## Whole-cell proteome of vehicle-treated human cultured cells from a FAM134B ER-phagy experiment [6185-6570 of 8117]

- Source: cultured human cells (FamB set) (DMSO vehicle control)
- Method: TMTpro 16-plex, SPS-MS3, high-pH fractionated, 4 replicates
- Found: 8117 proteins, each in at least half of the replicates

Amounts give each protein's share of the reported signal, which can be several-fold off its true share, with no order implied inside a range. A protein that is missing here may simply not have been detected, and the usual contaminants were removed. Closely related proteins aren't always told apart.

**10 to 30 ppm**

| gene | accession |
| --- | --- |
| ABHD17B | Q5VST6 |
| ABHD5 | Q8WTS1 |
| ACP6 | Q9NPH0 |
| ACTN2 | P35609 |
| ADAM19 | Q9H013 |
| ADAT2 | Q7Z6V5 |
| ADCK1 | Q86TW2 |
| ADCY9 | O60503 |
| ADO | Q96SZ5 |
| AEBP2 | Q6ZN18 |
| AEN | Q8WTP8 |
| AFF1 | P51825 |
| AGPAT1 | Q99943 |
| AGPAT2 | O15120 |
| AIRIM | Q9NX04 |
| AKAP13 | Q12802 |
| AKTIP | Q9H8T0 |
| ALKBH4 | Q9NXW9 |
| AMOTL1 | Q8IY63 |
| ANKRD26 | Q9UPS8 |
| ANKRD40 | Q6AI12 |
| ANTXR1 | Q9H6X2 |
| AP4B1 | Q9Y6B7 |
| AP5M1 | Q9H0R1 |
| ARHGEF26 | Q96DR7 |
| ARHGEF3 | Q9NR81 |
| ARHGEF39 | Q8N4T4 |
| ARSA | P15289 |
| ASCC2 | Q9H1I8 |
| ASXL1 | Q8IXJ9 |
| ATAD2B | Q9ULI0 |
| ATF7 | P17544 |
| ATG2B | Q96BY7 |
| ATP8A1 | Q9Y2Q0 |
| ATPAF2 | Q8N5M1 |
| ATXN7L3B | Q96GX2 |
| AUTS2 | Q8WXX7 |
| B3GAT3 | O94766 |
| B3GLCT | Q6Y288 |
| BAG4 | O95429 |
| BAK1 | Q16611 |
| BBS1 | Q8NFJ9 |
| BBS9 | Q3SYG4 |
| BDP1 | A6H8Y1 |
| BLOC1S1 | P78537 |
| BLOC1S6 | Q9UL45 |
| BMP2K | Q9NSY1 |
| BNC2 | Q6ZN30 |
| BOLA1 | Q9Y3E2 |
| BRWD3 | Q6RI45 |
| BTG3 | Q14201 |
| C15orf40 | Q8WUR7 |
| C16orf87 | Q6PH81 |
| C1QL1 | O75973 |
| CACHD1 | Q5VU97 |
| CACNA2D2 | Q9NY47 |
| CARNMT1 | Q8N4J0 |
| CAVIN2 | O95810 |
| CCDC127 | Q96BQ5 |
| CCDC141 | Q6ZP82 |
| CCDC174 | Q6PII3 |
| CCDC175 | P0C221 |
| CCNYL1 | Q8N7R7 |
| CD58 | P19256 |
| CDA | P32320 |
| CDH4 | P55283 |
| CDK2AP1 | O14519 |
| CDKN3 | Q16667 |
| CEBPB | P17676 |
| CENPP | Q6IPU0 |
| CERS6 | Q6ZMG9 |
| CHCHD4 | Q8N4Q1 |
| CIAO2B | Q9Y3D0 |
| CLCN5 | P51795 |
| CMC1 | Q7Z7K0 |
| CMIP | Q8IY22 |
| CNOT6L | Q96LI5 |
| COP1 | Q8NHY2 |
| COX17 | Q14061 |
| COX6B1 | P14854 |
| COX7B | P24311 |
| CRTC1 | Q6UUV9 |
| CRTC3 | Q6UUV7 |
| CTBS | Q01459 |
| CTC1 | Q2NKJ3 |
| CTSH | P09668 |
| CYHR1 | Q6ZMK1 |
| DCAF11 | Q8TEB1 |
| DCAF12 | Q5T6F0 |
| DCLRE1B | Q9H816 |
| DENND4A | Q7Z401 |
| DENND4B | O75064 |
| DGKE | P52429 |
| DIXDC1 | Q155Q3 |
| DMXL2 | Q8TDJ6 |
| DNAJC25 | Q9H1X3 |
| DNAJC30 | Q96LL9 |
| DOCK11 | Q5JSL3 |
| DOT1L | Q8TEK3 |
| DSTYK | Q6XUX3 |
| DTNB | O60941 |
| DTWD2 | Q8NBA8 |
| EAPP | Q56P03 |
| EBAG9 | O00559 |
| EEPD1 | Q7L9B9 |
| EHD3 | Q9NZN3 |
| EIF1 | P41567 |
| EIPR1 | Q53HC9 |
| EMILIN2 | Q9BXX0 |
| ENG | P17813 |
| ENGASE | Q8NFI3 |
| ENPP1 | P22413 |
| EPHB3 | P54753 |
| EVI5 | O60447 |
| EXTL2 | Q9UBQ6 |
| EZH1 | Q92800 |
| F13A1 | P00488 |
| FADD | Q13158 |
| FAM193A | P78312 |
| FAM234B | A2RU67 |
| FAM241A | Q8N8J7 |
| FANCM | Q8IYD8 |
| FBH1 | Q8NFZ0 |
| FCHSD2 | O94868 |
| FGFR1OP2 | Q9NVK5 |
| FIG4 | Q92562 |
| FKBP1A | P62942 |
| FOCAD | Q5VW36 |
| FRMD5 | Q7Z6J6 |
| FRRS1 | Q6ZNA5 |
| FSTL3 | O95633 |
| FZD2 | Q14332 |
| GABARAPL1 | Q9H0R8 |
| GALNT6 | Q8NCL4 |
| GATC | O43716 |
| GCA | P28676 |
| GCAT | O75600 |
| GEMIN6 | Q8WXD5 |
| GNB5 | O14775 |
| GORAB | Q5T7V8 |
| GORASP1 | Q9BQQ3 |
| GPALPP1 | Q8IXQ4 |
| GPBP1 | Q86WP2 |
| GTF2A1 | P52655 |
| GTF2A2 | P52657 |
| GTF2IRD1 | Q9UHL9 |
| HDAC8 | Q9BY41 |
| HOOK2 | Q96ED9 |
| IFT22 | Q9H7X7 |
| IGF2BP3 | O00425 |
| IMPA2 | O14732 |
| INHBA | P08476 |
| INPP1 | P49441 |
| IRS1 | P35568 |
| ISOC2 | Q96AB3 |
| ITFG2 | Q969R8 |
| ITGB1BP1 | O14713 |
| ITGB2 | P05107 |
| ITM2B | Q9Y287 |
| JPH1 | Q9HDC5 |
| JUN | P05412 |
| JUNB | P17275 |
| KAT14 | Q9H8E8 |
| KBTBD11 | O94819 |
| KBTBD4 | Q9NVX7 |
| KCNAB2 | Q13303 |
| KCTD1 | Q719H9 |
| KCTD2 | Q14681 |
| KHNYN | O15037 |
| KIAA0930 | Q6ICG6 |
| KLF5 | Q13887 |
| KLHL18 | O94889 |
| KLHL22 | Q53GT1 |
| KLHL29 | Q96CT2 |
| KSR1 | Q8IVT5 |
| LCMT2 | O60294 |
| LHFPL2 | Q6ZUX7 |
| LMBRD2 | Q68DH5 |
| LOXL4 | Q96JB6 |
| LPGAT1 | Q92604 |
| LPIN3 | Q9BQK8 |
| LRRC42 | Q9Y546 |
| LZTS1 | Q9Y250 |
| MAGEA3 | P43357 |
| MAP3K3 | Q99759 |
| MAP9 | Q49MG5 |
| MARCHF6 | O60337 |
| MBLAC2 | Q68D91 |
| MCC | P23508 |
| MCUB | Q9NWR8 |
| MED28 | Q9H204 |
| METTL26 | Q96S19 |
| MGAT4B | Q9UQ53 |
| MGAT5 | Q09328 |
| MGMT | P16455 |
| MINDY3 | Q9H8M7 |
| MKKS | Q9HB66 |
| MOB3A | Q96BX8 |
| MRPL52 | Q86TS9 |
| MT-CO1 | P00395 |
| MT1X | P80297 |
| MTARC1 | Q5VT66 |
| MTCL2 | O94964 |
| MTRES1 | Q9P0P8 |
| MUS81 | Q96NY9 |
| MYC | P01106 |
| MYL9 | P24844 |
| MYORG | Q6NSJ0 |
| NANP | Q8TBE9 |
| NDUFA8 | P51970 |
| NDUFAF3 | Q9BU61 |
| NEMP1 | O14524 |
| NFATC4 | Q14934 |
| NFIX | Q14938 |
| NFKBIB | Q15653 |
| NFYA | P23511 |
| NKIRAS2 | Q9NYR9 |
| NOCT | Q9UK39 |
| NUDT12 | Q9BQG2 |
| NUDT8 | Q8WV74 |
| NUS1 | Q96E22 |
| OARD1 | Q9Y530 |
| OGFOD2 | Q6N063 |
| OSMR | Q99650 |
| OSTM1 | Q86WC4 |
| OTUD3 | Q5T2D3 |
| PAAF1 | Q9BRP4 |
| PAAT | Q9H8K7 |
| PALB2 | Q86YC2 |
| PARD6G | Q9BYG4 |
| PAXX | Q9BUH6 |
| PCGF6 | Q9BYE7 |
| PECR | Q9BY49 |
| PEDS1 | A5PLL7 |
| PEX1 | O43933 |
| PEX2 | P28328 |
| PGAP4 | Q9BRR3 |
| PGGT1B | P53609 |
| PGS1 | Q32NB8 |
| PHLDA3 | Q9Y5J5 |
| PHYH | O14832 |
| PIGA | P37287 |
| PIGW | Q7Z7B1 |
| PIK3CD | O00329 |
| PIMREG | Q9BSJ6 |
| PJA2 | O43164 |
| PKD2 | Q13563 |
| PKNOX1 | P55347 |
| PLEKHM1 | Q9Y4G2 |
| PLEKHM2 | Q8IWE5 |
| PLEKHO2 | Q8TD55 |
| PLPP2 | O43688 |
| PMF1 | Q6P1K2 |
| PNPLA4 | P41247 |
| POLL | Q9UGP5 |
| PPIP5K1 | Q6PFW1 |
| PRKCE | Q02156 |
| PRNP | P04156 |
| PROCR | Q9UNN8 |
| PRR14 | Q9BWN1 |
| PSEN1 | P49768 |
| PTGES | O14684 |
| PTP4A1 | Q93096 |
| PTPN13 | Q12923 |
| PTPRU | Q92729 |
| PWWP3A | Q2TAK8 |
| R3HCC1L | Q7Z5L2 |
| RAB24 | Q969Q5 |
| RAD1 | O60671 |
| RAD52 | P43351 |
| RAD9A | Q99638 |
| RASSF1 | Q9NS23 |
| RASSF8 | Q8NHQ8 |
| RBM4 | Q9BWF3 |
| RGPD1 | P0DJD0 |
| RGS19 | P49795 |
| RHBDF1 | Q96CC6 |
| RIPK2 | O43353 |
| RNASEH1 | O60930 |
| RPAP2 | Q8IXW5 |
| RPP14 | O95059 |
| RPS6KA5 | O75582 |
| RWDD2B | P57060 |
| SAPCD2 | Q86UD0 |
| SARAF | Q96BY9 |
| SCYL3 | Q8IZE3 |
| SEPHS2 | Q99611 |
| SERPINE1 | P05121 |
| SERPING1 | P05155 |
| SESN2 | P58004 |
| SESTD1 | Q86VW0 |
| SETD1B | Q9UPS6 |
| SFR1 | Q86XK3 |
| SGF29 | Q96ES7 |
| SIAH1 | Q8IUQ4 |
| SIK3 | Q9Y2K2 |
| SIRT3 | Q9NTG7 |
| SLC19A1 | P41440 |
| SLC25A30 | Q5SVS4 |
| SLC27A6 | Q9Y2P4 |
| SLC39A3 | Q9BRY0 |
| SLC41A3 | Q96GZ6 |
| SMARCAL1 | Q9NZC9 |
| SMYD3 | Q9H7B4 |
| SMYD4 | Q8IYR2 |
| SNAP25 | P60880 |
| SNAP47 | Q5SQN1 |
| SNAPC4 | Q5SXM2 |
| SNUPN | O95149 |
| SNX16 | P57768 |
| SNX21 | Q969T3 |
| SOX9 | P48436 |
| SPATA2 | Q9UM82 |
| SPICE1 | Q8N0Z3 |
| SSBP3 | Q9BWW4 |
| SSH2 | Q76I76 |
| ST3GAL1 | Q11201 |
| STARD3NL | O95772 |
| STARD4 | Q96DR4 |
| STIL | Q15468 |
| STK17B | O94768 |
| STK25 | O00506 |
| STON1 | Q9Y6Q2 |
| SULT1A1 | P50225 |
| SUPT7L | O94864 |
| SUSD5 | O60279 |
| SYDE1 | Q6ZW31 |
| SYNGR1 | O43759 |
| SYP | P08247 |
| SYPL2 | Q5VXT5 |
| SZT2 | Q5T011 |
| TAF9B | Q9HBM6 |
| TAPT1 | Q6NXT6 |
| TBC1D17 | Q9HA65 |
| TBC1D7 | Q9P0N9 |
| TBCEL | Q5QJ74 |
| TBX3 | O15119 |
| TEAD1 | P28347 |
| TLK1 | Q9UKI8 |
| TMC6 | Q7Z403 |
| TMEM132A | Q24JP5 |
| TMEM14C | Q9P0S9 |
| TMEM263 | Q8WUH6 |
| TMEM41A | Q96HV5 |
| TMOD2 | Q9NZR1 |
| TOM1L2 | Q6ZVM7 |
| TP53 | P04637 |
| TRAPPC2B | P0DI82 |
| TRIM16 | O95361 |
| TRIM65 | Q6PJ69 |
| TSEN2 | Q8NCE0 |
| TSNAXIP1 | Q2TAA8 |
| TSPAN4 | O14817 |
| TTC17 | Q96AE7 |
| TTYH2 | Q9BSA4 |
| TUBB2A | Q13885 |
| TUSC2 | O75896 |
| TYW1 | Q9NV66 |
| TYW5 | A2RUC4 |
| UBE2D1 | P51668 |
| UBL5 | Q9BZL1 |
| ULK1 | O75385 |
| VMP1 | Q96GC9 |
| WASHC2C | Q9Y4E1 |
| WDR24 | Q96S15 |
| WDR73 | Q6P4I2 |
| WNK2 | Q9Y3S1 |
| WWTR1 | Q9GZV5 |
| ZBED1 | O96006 |
| ZC3H8 | Q8N5P1 |
| ZCRB1 | Q8TBF4 |
| ZDHHC18 | Q9NUE0 |
| ZDHHC3 | Q9NYG2 |
| ZFP30 | Q9Y2G7 |
| ZKSCAN1 | P17029 |
| ZNF239 | Q16600 |
| ZNF275 | Q9NSD4 |
| ZNF32 | P17041 |
| ZNF414 | Q96IQ9 |
| ZNF460 | Q14592 |
| ZNF512B | Q96KM6 |
| ZNF605 | Q86T29 |
| ZNF654 | Q8IZM8 |
| ZNF740 | Q8NDX6 |
| ZNF768 | Q9H5H4 |
| ZYG11B | Q9C0D3 |